## Mouse gastrocnemius muscle metabolites after carbon dioxide euthanasia versus cervical dislocation

Fasted adult male C57BL/6J mice were killed either by carbon dioxide inhalation or by cervical dislocation, and gastrocnemius muscle was removed and frozen within minutes. Polar metabolites were measured by HILIC LC-MS in negative mode. Both methods kill the animal before dissection. Carbon dioxide, however, exposes the tissue to a period of hypercapnia and acidosis first.

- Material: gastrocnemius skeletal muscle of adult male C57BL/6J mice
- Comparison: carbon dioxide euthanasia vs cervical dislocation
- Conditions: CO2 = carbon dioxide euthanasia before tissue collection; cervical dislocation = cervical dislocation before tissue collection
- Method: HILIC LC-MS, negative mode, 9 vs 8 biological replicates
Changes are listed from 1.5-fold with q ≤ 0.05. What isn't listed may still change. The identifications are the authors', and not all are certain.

Of 64 compounds compared, 2 were higher and none lower in “CO2” than in “cervical dislocation”.

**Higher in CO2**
- 2-Oxoglutaric acid	2.3×, 9/9 agree
- 3-Phosphoglyceric acid	1.5×, 8/9 agree

2-Oxoglutarate and 3-phosphoglycerate are higher after carbon dioxide, and both are also elevated after isoflurane overdose.